Rattus norvegicus Adcyap1r1 – Pituitary adenylate cyclase-activating polypeptide type I receptor

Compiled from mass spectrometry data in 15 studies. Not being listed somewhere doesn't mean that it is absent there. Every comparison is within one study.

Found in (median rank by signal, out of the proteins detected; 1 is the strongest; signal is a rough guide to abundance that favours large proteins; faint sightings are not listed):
medial amygdala [rank 1600 of 4500 (1 study)]
medial prefrontal cortex [rank 2100 of 4500 (1 study)]
hippocampus [rank 2600 of 5600 (5 studies, 1400 to 3100)]
spinal cord [rank 2600 of 5500 (4 studies, 620 to 3100)]
neocortex [rank 2200 of 3300 (1 study)]
frontal cortex [rank 2800 of 4800 (1 study)]
lateral septum [rank 2500 of 3800 (1 study)]
nucleus accumbens [rank 3500 of 5900 (2 studies, 2500 to 4500)]
trigeminal ganglion [rank 3300 of 4800 (1 study)]
INS-1E cells [rank 6600 of 10000 (1 study)]

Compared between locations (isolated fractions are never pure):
membrane fraction vs total lysate [Rattus norvegicus INS-1E cells]: 2x higher (n=3)